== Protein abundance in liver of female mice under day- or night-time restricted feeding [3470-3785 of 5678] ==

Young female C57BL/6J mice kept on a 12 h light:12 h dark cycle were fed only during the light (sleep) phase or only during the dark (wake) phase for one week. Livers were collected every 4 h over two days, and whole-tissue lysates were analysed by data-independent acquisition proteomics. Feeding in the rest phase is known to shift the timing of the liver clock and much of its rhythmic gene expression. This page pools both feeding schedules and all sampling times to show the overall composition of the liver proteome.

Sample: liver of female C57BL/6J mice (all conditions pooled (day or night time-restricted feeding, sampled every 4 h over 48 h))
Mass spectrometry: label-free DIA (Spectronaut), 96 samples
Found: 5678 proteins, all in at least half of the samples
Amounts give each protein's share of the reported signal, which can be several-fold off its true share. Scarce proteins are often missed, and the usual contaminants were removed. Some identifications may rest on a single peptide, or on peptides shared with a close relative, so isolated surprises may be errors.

3470. Nup88 [3.9 ppm]
3471. Abhd4 [3.9 ppm]
3472. Ciapin1 [3.9 ppm]
3473. Slc25a32 [3.9 ppm]
3474. Lnpk [3.9 ppm]
3475. Slc23a1 [3.9 ppm]
3476. Npl [3.9 ppm]
3477. Trappc12 [3.9 ppm]
3478. Pin1 [3.9 ppm]
3479. Nt5dc1 [3.9 ppm]
3480. Fars2 [3.9 ppm]
3481. Plekha7 [3.8 ppm]
3482. Kif1b [3.8 ppm]
3483. Aaas [3.8 ppm]
3484. Cog3 [3.8 ppm]
3485. Paxx [3.8 ppm]
3486. Stat2 [3.8 ppm]
3487. Wdfy3 [3.8 ppm]
3488. Magix [3.8 ppm]
3489. Drap1 [3.8 ppm]
3490. Hdac1 [3.8 ppm]
3491. Ggct [3.8 ppm]
3492. Nipsnap2 [3.8 ppm]
3493. Fam210b [3.8 ppm]
3494. Gnaq [3.8 ppm]
3495. Gbp2 [3.8 ppm]
3496. Lamtor2 [3.8 ppm]
3497. Rpusd3 [3.8 ppm]
3498. Stx7 [3.8 ppm]
3499. Afg1l [3.8 ppm]
3500. Nrf1 [3.8 ppm]
3501. Snrpf [3.8 ppm]
3502. Cog7 [3.8 ppm]
3503. Dip2b [3.8 ppm]
3504. Eif4e2 [3.8 ppm]
3505. Snap29 [3.8 ppm]
3506. Mob2 [3.8 ppm]
3507. Cox7a2l [3.8 ppm]
3508. Nudt2 [3.8 ppm]
3509. Pdf [3.8 ppm]
3510. Chac2 [3.8 ppm]
3511. Grb14 [3.8 ppm]
3512. Strn3 [3.8 ppm]
3513. Hamp2 [3.7 ppm]
3514. Nmt2 [3.7 ppm]
3515. Inppl1 [3.7 ppm]
3516. Btf3 [3.7 ppm]
3517. Alkbh3 [3.7 ppm]
3518. Pigt [3.7 ppm]
3519. Gpat4 [3.7 ppm]
3520. Snx4 [3.7 ppm]
3521. E9Q3T0 [3.7 ppm]
3522. Rbm26 [3.7 ppm]
3523. Adtrp [3.7 ppm]
3524. Znrf2 [3.7 ppm]
3525. Sdhaf2 [3.7 ppm]
3526. Slc25a17 [3.7 ppm]
3527. Uqcc3 [3.7 ppm]
3528. Csnk1g3 [3.7 ppm]
3529. Sdr42e1 [3.7 ppm]
3530. Asap1 [3.7 ppm]
3531. Cwf19l1 [3.7 ppm]
3532. Fcho2 [3.7 ppm]
3533. Sp100 [3.7 ppm]
3534. Slc12a7 [3.7 ppm]
3535. Csrp3 [3.7 ppm]
3536. Eepd1 [3.7 ppm]
3537. Ttc7a [3.7 ppm]
3538. Qsox1 [3.7 ppm]
3539. Serpina6 [3.7 ppm]
3540. Ahsa2 [3.7 ppm]
3541. Rragc [3.7 ppm]
3542. Serhl [3.7 ppm]
3543. Trabd [3.7 ppm]
3544. Erbin [3.7 ppm]
3545. Siae [3.7 ppm]
3546. Nup107 [3.6 ppm]
3547. Pspc1 [3.6 ppm]
3548. Cyp7b1 [3.6 ppm]
3549. Ogfr [3.6 ppm]
3550. Arhgdib [3.6 ppm]
3551. Slc35b2 [3.6 ppm]
3552. Srsf5 [3.6 ppm]
3553. Igfbp7 [3.6 ppm]
3554. Mrps10 [3.6 ppm]
3555. Carnmt1 [3.6 ppm]
3556. Prpf39 [3.6 ppm]
3557. Thumpd1 [3.6 ppm]
3558. Tpk1 [3.6 ppm]
3559. Ik [3.6 ppm]
3560. Prorsd1 [3.6 ppm]
3561. Plrg1 [3.6 ppm]
3562. Smpd4 [3.6 ppm]
3563. Pkp4 [3.6 ppm]
3564. Exoc3 [3.6 ppm]
3565. Uqcr11 [3.6 ppm]
3566. Chtop [3.6 ppm]
3567. Heatr3 [3.6 ppm]
3568. Camk2g [3.6 ppm]
3569. Smap1 [3.6 ppm]
3570. Abcb6 [3.6 ppm]
3571. Arhgap5 [3.6 ppm]
3572. Reep3 [3.6 ppm]
3573. Epx [3.6 ppm]
3574. Bri3bp [3.6 ppm]
3575. Tmem38b [3.6 ppm]
3576. Ppp4r1 [3.6 ppm]
3577. Thumpd3 [3.6 ppm]
3578. Polr2f [3.6 ppm]
3579. Pes1 [3.6 ppm]
3580. Ctps2 [3.6 ppm]
3581. A0A0A0MQD5 [3.6 ppm]
3582. Dus3l [3.6 ppm]
3583. Il1rap [3.6 ppm]
3584. Stub1 [3.5 ppm]
3585. Syap1 [3.5 ppm]
3586. Hook3 [3.5 ppm]
3587. Ube2h [3.5 ppm]
3588. Wdr82 [3.5 ppm]
3589. Rabl6 [3.5 ppm]
3590. Sdhaf4 [3.5 ppm]
3591. Stx4 [3.5 ppm]
3592. Shroom1 [3.5 ppm]
3593. Vps51 [3.5 ppm]
3594. St3gal5 [3.5 ppm]
3595. Zcchc8 [3.5 ppm]
3596. Rnf14 [3.5 ppm]
3597. Mrto4 [3.5 ppm]
3598. Atp6v1d [3.5 ppm]
3599. Ptgr1 [3.5 ppm]
3600. Cdc123 [3.5 ppm]
3601. Tomm5 [3.5 ppm]
3602. Il16 [3.5 ppm]
3603. Chmp1a [3.5 ppm]
3604. Fnta [3.5 ppm]
3605. Itprid2 [3.5 ppm]
3606. Exosc3 [3.5 ppm]
3607. Igfbp2 [3.5 ppm]
3608. Fam114a2 [3.5 ppm]
3609. Nudt8 [3.5 ppm]
3610. Rbms1 [3.5 ppm]
3611. Sidt2 [3.5 ppm]
3612. Ptpn9 [3.5 ppm]
3613. Maged1 [3.5 ppm]
3614. Stxbp2 [3.5 ppm]
3615. Abi1 [3.5 ppm]
3616. Zranb2 [3.5 ppm]
3617. Jpt2 [3.5 ppm]
3618. Errfi1 [3.5 ppm]
3619. Asap2 [3.5 ppm]
3620. Rbm12 [3.5 ppm]
3621. Srbd1 [3.5 ppm]
3622. Ubqln4 [3.4 ppm]
3623. Ankzf1 [3.4 ppm]
3624. Metap1d [3.4 ppm]
3625. Ipo9 [3.4 ppm]
3626. Anks1a [3.4 ppm]
3627. Alpha-globin mRNA (Q61649) [3.4 ppm]
3628. Vps4a [3.4 ppm]
3629. Myl1 [3.4 ppm]
3630. Slc25a46 [3.4 ppm]
3631. Brd4 [3.4 ppm]
3632. Cpd [3.4 ppm]
3633. Osbpl9 [3.4 ppm]
3634. Ado [3.4 ppm]
3635. Spryd7 [3.4 ppm]
3636. Rad21 [3.4 ppm]
3637. Reps1 [3.4 ppm]
3638. Cstf1 [3.4 ppm]
3639. Naa16 [3.4 ppm]
3640. Zw10 [3.4 ppm]
3641. Cybb [3.4 ppm]
3642. Trmu [3.4 ppm]
3643. Mtrf1 [3.4 ppm]
3644. Ncbp1 [3.4 ppm]
3645. Cbx3 [3.4 ppm]
3646. Ythdf1 [3.4 ppm]
3647. Gcc2 [3.4 ppm]
3648. Mrpl43 [3.4 ppm]
3649. Bles03 [3.4 ppm]
3650. Hycc1 [3.4 ppm]
3651. Zc3h18 [3.4 ppm]
3652. Pfkp [3.4 ppm]
3653. Proz [3.4 ppm]
3654. Mgat1 [3.4 ppm]
3655. Tubg1 [3.3 ppm]
3656. Gtdc1 [3.3 ppm]
3657. Map1s [3.3 ppm]
3658. Sh3glb1 [3.3 ppm]
3659. Rgl3 [3.3 ppm]
3660. Sgpp1 [3.3 ppm]
3661. Twf2 [3.3 ppm]
3662. Aqr [3.3 ppm]
3663. Prcp [3.3 ppm]
3664. Cdc42ep1 [3.3 ppm]
3665. Mapre1 [3.3 ppm]
3666. Akr1b7 [3.3 ppm]
3667. Arap1 [3.3 ppm]
3668. Golga7 [3.3 ppm]
3669. Pdcd10 [3.3 ppm]
3670. Slc31a1 [3.3 ppm]
3671. Slc4a1ap [3.3 ppm]
3672. Rarres2 [3.3 ppm]
3673. Habp4 [3.3 ppm]
3674. Itgb5 [3.3 ppm]
3675. Gtpbp4 [3.3 ppm]
3676. Timm21 [3.3 ppm]
3677. Clec2d [3.3 ppm]
3678. Sfn [3.3 ppm]
3679. Tbcd [3.3 ppm]
3680. Erlin1 [3.3 ppm]
3681. Fdx2 [3.3 ppm]
3682. Yipf5 [3.3 ppm]
3683. Ttc1 [3.2 ppm]
3684. Pafah1b2 [3.2 ppm]
3685. Gm56451 [3.2 ppm]
3686. Kpna2 [3.2 ppm]
3687. Nptn [3.2 ppm]
3688. Exosc4 [3.2 ppm]
3689. Pam16 [3.2 ppm]
3690. Syne1 [3.2 ppm]
3691. Gcc1 [3.2 ppm]
3692. Slc25a44 [3.2 ppm]
3693. Ubxn7 [3.2 ppm]
3694. Cox19 [3.2 ppm]
3695. Masp1 [3.2 ppm]
3696. Ccdc88a [3.2 ppm]
3697. Tlcd2 [3.2 ppm]
3698. Snrpc [3.2 ppm]
3699. Utp20 [3.2 ppm]
3700. Gspt2 [3.2 ppm]
3701. Atp6v0c [3.2 ppm]
3702. Cpped1 [3.2 ppm]
3703. Mrpl2 [3.2 ppm]
3704. Stk38 [3.2 ppm]
3705. Ddrgk1 [3.2 ppm]
3706. Golga3 [3.2 ppm]
3707. Ptpra [3.2 ppm]
3708. Raver1 [3.2 ppm]
3709. Gatm [3.2 ppm]
3710. Kdsr [3.2 ppm]
3711. Tdrd7 [3.2 ppm]
3712. Masp2 [3.2 ppm]
3713. P2rx4 [3.2 ppm]
3714. Nmrk1 [3.2 ppm]
3715. Btaf1 [3.2 ppm]
3716. Snx18 [3.2 ppm]
3717. Ncald [3.2 ppm]
3718. Ggt5 [3.2 ppm]
3719. F13b [3.1 ppm]
3720. Ppl [3.1 ppm]
3721. Foxk1 [3.1 ppm]
3722. Pank3 [3.1 ppm]
3723. Tbc1d2b [3.1 ppm]
3724. Usp8 [3.1 ppm]
3725. Mmgt1 [3.1 ppm]
3726. Dhx16 [3.1 ppm]
3727. Appl2 [3.1 ppm]
3728. Rpa1 [3.1 ppm]
3729. Dtd2 [3.1 ppm]
3730. Sh3bgrl3 [3.1 ppm]
3731. Diablo [3.1 ppm]
3732. Gorasp1 [3.1 ppm]
3733. Ube2l6 [3.1 ppm]
3734. Slc30a7 [3.1 ppm]
3735. Amy2a5 [3.1 ppm]
3736. Snapin [3.1 ppm]
3737. Ilkap [3.1 ppm]
3738. Comtd1 [3.1 ppm]
3739. Sik3 [3.1 ppm]
3740. Tnpo2 [3.1 ppm]
3741. Rrp12 [3.1 ppm]
3742. Ralbp1 [3.1 ppm]
3743. Nfkb1 [3.1 ppm]
3744. Vnn3 [3.1 ppm]
3745. Agrn [3.1 ppm]
3746. Tbc1d5 [3.1 ppm]
3747. Nop16 [3.1 ppm]
3748. Lsm6 [3.1 ppm]
3749. Cebpzos [3.1 ppm]
3750. Cul4b [3.1 ppm]
3751. Man1a2 [3.1 ppm]
3752. Hspa12a [3.1 ppm]
3753. Mark2 [3.1 ppm]
3754. Ankle2 [3.1 ppm]
3755. Smarcd2 [3.1 ppm]
3756. Trappc5 [3.1 ppm]
3757. Apod [3.1 ppm]
3758. Ezr [3 ppm]
3759. Tbc1d13 [3 ppm]
3760. Tbc1d8b [3 ppm]
3761. Stam [3 ppm]
3762. Ddi1 [3 ppm]
3763. Hmgcr [3 ppm]
3764. Nf1 [3 ppm]
3765. Lcmt1 [3 ppm]
3766. Retreg2 [3 ppm]
3767. Hnrnph3 [3 ppm]
3768. Git2 [3 ppm]
3769. Hdac6 [3 ppm]
3770. Bltp3b [3 ppm]
3771. Golga4 [3 ppm]
3772. Mrps26 [3 ppm]
3773. Cygb [3 ppm]
3774. Wdr77 [3 ppm]
3775. Rab4a [3 ppm]
3776. Tprkb [3 ppm]
3777. Abhd5 [3 ppm]
3778. Smdt1 [3 ppm]
3779. Oxr1 [3 ppm]
3780. Septin8 [3 ppm]
3781. Xrn1 [3 ppm]
3782. Slc27a1 [3 ppm]
3783. Mob4 [3 ppm]
3784. Lig3 [3 ppm]
3785. Tymp [3 ppm]